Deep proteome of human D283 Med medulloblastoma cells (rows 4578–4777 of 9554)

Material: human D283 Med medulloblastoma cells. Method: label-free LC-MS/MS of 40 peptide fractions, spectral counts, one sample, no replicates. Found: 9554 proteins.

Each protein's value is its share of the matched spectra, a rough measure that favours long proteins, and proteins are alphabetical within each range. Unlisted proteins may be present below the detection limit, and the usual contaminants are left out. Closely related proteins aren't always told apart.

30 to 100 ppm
* ABCC10 ATP-binding cassette sub-family C member 10
* ABCC5 ATP-binding cassette sub-family C member 5
* ACBD6 Acyl-CoA-binding domain-containing protein 6
* ACTR6 Actin-related protein 6
* ADCY6 Adenylate cyclase type 6
* AHCYL2 Adenosylhomocysteinase 3
* AJUBA LIM domain-containing protein ajuba
* ANXA1 Annexin A1
* APOOL MICOS complex subunit MIC27
* APRT Adenine phosphoribosyltransferase
* APTX Aprataxin
* ARF6 ADP-ribosylation factor 6
* ARFIP1 Arfaptin-1
* ARHGDIA Rho GDP-dissociation inhibitor 1
* ASTE1 Single-strand DNA endonuclease ASTE1
* ATP6V1F V-type proton ATPase subunit F
* ATP9B Probable phospholipid-transporting ATPase IIB
* B4GALT4 Beta-1,4-galactosyltransferase 4
* BAD Bcl2-associated agonist of cell death
* BBS4 BBSome complex member BBS4
* BICRAL BRD4-interacting chromatin-remodeling complex-associated protein-like
* C1QBP Complement component 1 Q subcomponent-binding protein, mitochondrial
* CACNA2D1 Voltage-dependent calcium channel subunit alpha-2/delta-1
* CACNB2 Voltage-dependent L-type calcium channel subunit beta-2
* CBX4 E3 SUMO-protein ligase CBX4
* CCDC134 Coiled-coil domain-containing protein 134
* CCDC9 Coiled-coil domain-containing protein 9
* CCNA2 Cyclin-A2
* CD276 CD276 antigen
* CD63 CD63 antigen
* CDK7 Cyclin-dependent kinase 7
* CDS1 Phosphatidate cytidylyltransferase 1
* CENPT Centromere protein T
* CEP295 Centrosomal protein of 295 kDa
* CISD1 CDGSH iron-sulfur domain-containing protein 1
* CLIP1 CAP-Gly domain-containing linker protein 1
* CLSTN1 Calsyntenin-1
* CNTROB Centrobin
* COA1 Cytochrome c oxidase assembly factor 1 homolog
* COPS5 COP9 signalosome complex subunit 5
* COQ7 NADPH-dependent 3-demethoxyubiquinone 3-hydroxylase, mitochondrial
* CRK Adapter molecule crk
* CSK Tyrosine-protein kinase CSK
* CSPP1 Centrosome and spindle pole-associated protein 1
* CTDSPL2 CTD small phosphatase-like protein 2
* CUSTOS Protein CUSTOS
* DCAF16 DDB1- and CUL4-associated factor 16
* DENR Density-regulated protein
* DNAAF10 Dynein axonemal assembly factor 10
* DSTN Destrin
* EIF3G Eukaryotic translation initiation factor 3 subunit G
* ERI1 3'-5' exoribonuclease 1
* ERI3 ERI1 exoribonuclease 3
* EYA3 Protein phosphatase EYA3
* FAM117B Protein FAM117B
* FAN1 Fanconi-associated nuclease 1
* FBXL12 F-box/LRR-repeat protein 12
* GBA2 Non-lysosomal glucosylceramidase
* GMPR2 GMP reductase 2
* GPC1 Glypican-1
* GPD1L Glycerol-3-phosphate dehydrogenase 1-like protein
* GPR155 Lysosomal cholesterol signaling protein
* GSDMD Gasdermin-D
* HAT1 Histone acetyltransferase type B catalytic subunit
* HAUS2 HAUS augmin-like complex subunit 2
* HPS6 BLOC-2 complex member HPS6
* IFT70A Intraflagellar transport protein 70A
* IGSF9 Protein turtle homolog A
* INTS12 Integrator complex subunit 12
* ITPKB Inositol-trisphosphate 3-kinase B
* ITPRID2 Protein ITPRID2
* KDM4B Lysine-specific demethylase 4B
* KIFAP3 Kinesin-associated protein 3
* KLHL25 Kelch-like protein 25
* LPP Lipoma-preferred partner
* LRRC1 Leucine-rich repeat-containing protein 1
* LTV1 Protein LTV1 homolog
* MAP3K2 Mitogen-activated protein kinase kinase kinase 2
* MAST2 Microtubule-associated serine/threonine-protein kinase 2
* MECR Enoyl-[acyl-carrier-protein] reductase, mitochondrial
* MED20 Mediator of RNA polymerase II transcription subunit 20
* MED30 Mediator of RNA polymerase II transcription subunit 30
* MELK Maternal embryonic leucine zipper kinase
* MLST8 Target of rapamycin complex subunit LST8
* MRPL43 Large ribosomal subunit protein mL43
* MRPS11 Small ribosomal subunit protein uS11m
* MRPS25 Small ribosomal subunit protein mS25
* MRPS34 Small ribosomal subunit protein mS34
* MRPS6 Small ribosomal subunit protein bS6m
* MTHFSD Methenyltetrahydrofolate synthase domain-containing protein
* MTMR4 Phosphatidylinositol-3,5-bisphosphate 3-phosphatase MTMR4
* MTX3 Metaxin-3
* NAGA Alpha-N-acetylgalactosaminidase
* NAPB Beta-soluble NSF attachment protein
* NDN Necdin
* NDUFA5 NADH dehydrogenase [ubiquinone] 1 alpha subcomplex subunit 5
* NELL2 Protein kinase C-binding protein NELL2
* NHS Actin remodeling regulator NHS
* NID1 Nidogen-1
* NLK Serine/threonine-protein kinase NLK
* NOM1 Nucleolar MIF4G domain-containing protein 1
* NPC2 NPC intracellular cholesterol transporter 2
* NR2F2 COUP transcription factor 2
* NRBP1 Nuclear receptor-binding protein
* NUCB1 Nucleobindin-1
* OMA1 Metalloendopeptidase OMA1, mitochondrial
* PCBD2 Pterin-4-alpha-carbinolamine dehydratase 2
* PDE4D 3',5'-cyclic-AMP phosphodiesterase 4D
* PDXK Pyridoxal kinase
* PDZD11 PDZ domain-containing protein 11
* PEX19 Peroxisomal biogenesis factor 19
* PFKFB3 6-phosphofructo-2-kinase/fructose-2,6-bisphosphatase 3
* PGM2L1 Glucose 1,6-bisphosphate synthase
* PHF6 PHD finger protein 6
* PIGG GPI ethanolamine phosphate transferase 2, catalytic subunit
* PLEKHM1 Pleckstrin homology domain-containing family M member 1
* PLXNB1 Plexin-B1
* POLE2 DNA polymerase epsilon subunit 2
* POLR3D DNA-directed RNA polymerase III subunit RPC4
* PPM1F Protein phosphatase 1F
* PPM1L Protein phosphatase 1L
* PPP1R7 Protein phosphatase 1 regulatory subunit 7
* PPP4R2 Serine/threonine-protein phosphatase 4 regulatory subunit 2
* PSD3 PH and SEC7 domain-containing protein 3
* PSTPIP2 Proline-serine-threonine phosphatase-interacting protein 2
* PUSL1 tRNA pseudouridine synthase-like 1
* RAB29 Ras-related protein Rab-7L1
* RAB34 Ras-related protein Rab-34
* RAB5B Ras-related protein Rab-5B
* RAB8A Ras-related protein Rab-8A
* RANBP10 Ran-binding protein 10
* RAP1GAP Rap1 GTPase-activating protein 1
* RBM4 RNA-binding protein 4
* RIOK1 Serine/threonine-protein kinase RIO1
* RIOK3 Serine/threonine-protein kinase RIO3
* RNF25 E3 ubiquitin-protein ligase RNF25
* ROCK1 Rho-associated protein kinase 1
* RSU1 Ras suppressor protein 1
* RUSC2 AP-4 complex accessory subunit RUSC2
* SDSL Serine dehydratase-like
* SEC62 Translocation protein SEC62
* SELENOT Thioredoxin reductase-like selenoprotein T
* SFMBT1 Scm-like with four MBT domains protein 1
* SHCBP1 SHC SH2 domain-binding protein 1
* SHPK Sedoheptulokinase
* SIMC1 SUMO-interacting motif-containing protein 1
* SIRT5 NAD-dependent protein deacylase sirtuin-5, mitochondrial
* SIRT6 NAD-dependent protein deacylase sirtuin-6
* SLC30A1 Proton-coupled zinc antiporter SLC30A1
* SLITRK3 SLIT and NTRK-like protein 3
* SNRPC U1 small nuclear ribonucleoprotein C
* SNX19 Sorting nexin-19
* SNX30 Sorting nexin-30
* SPICE1 Spindle and centriole-associated protein 1
* SPON1 Spondin-1
* SRCIN1 SRC kinase signaling inhibitor 1
* SRPK2 SRSF protein kinase 2
* STAT6 Signal transducer and activator of transcription 6
* STRA6 Receptor for retinol uptake STRA6
* SUV39H2 Histone-lysine N-methyltransferase SUV39H2
* TAMM41 Phosphatidate cytidylyltransferase, mitochondrial
* TBCA Tubulin-specific chaperone A
* TBX3 T-box transcription factor TBX3
* TDRD7 Tudor domain-containing protein 7
* TECPR2 Tectonin beta-propeller repeat-containing protein 2
* TFG Protein TFG
* TIGD1 Tigger transposable element-derived protein 1
* TIMM17A Mitochondrial import inner membrane translocase subunit Tim17-A
* TLE5 TLE family member 5
* TMED5 Transmembrane emp24 domain-containing protein 5
* TMEM30A Cell cycle control protein 50A
* TMEM39B Transmembrane protein 39B
* TRAF2 TNF receptor-associated factor 2
* TRAF7 E3 ubiquitin-protein ligase TRAF7
* TRAK1 Trafficking kinesin-binding protein 1
* TRAM1 Translocating chain-associated membrane protein 1
* TRAPPC1 Trafficking protein particle complex subunit 1
* TRAPPC4 Trafficking protein particle complex subunit 4
* TRIM37 E3 ubiquitin-protein ligase TRIM37
* TUSC3 Dolichyl-diphosphooligosaccharide--protein glycosyltransferase subunit TUSC3
* TXNRD2 Thioredoxin reductase 2, mitochondrial
* UBP1 Upstream-binding protein 1
* UBXN7 UBX domain-containing protein 7
* USP28 Ubiquitin carboxyl-terminal hydrolase 28
* VPS37B Vacuolar protein sorting-associated protein 37B
* WBP2 WW domain-binding protein 2
* WDR41 WD repeat-containing protein 41
* WDR45 WD repeat domain phosphoinositide-interacting protein 4
* WEE1 Wee1-like protein kinase
* WWP1 NEDD4-like E3 ubiquitin-protein ligase WWP1
* XPNPEP3 Xaa-Pro aminopeptidase 3
* YIF1A Protein YIF1A
* YTHDF1 YTH domain-containing family protein 1
* ZC3H8 Zinc finger CCCH domain-containing protein 8
* ZCCHC9 Zinc finger CCHC domain-containing protein 9
* ZDHHC5 Palmitoyltransferase ZDHHC5
* ZNF121 Zinc finger protein 121
* ZNF526 Zinc finger protein 526
* ZNF581 Zinc finger protein 581
* ZNF768 Zinc finger protein 768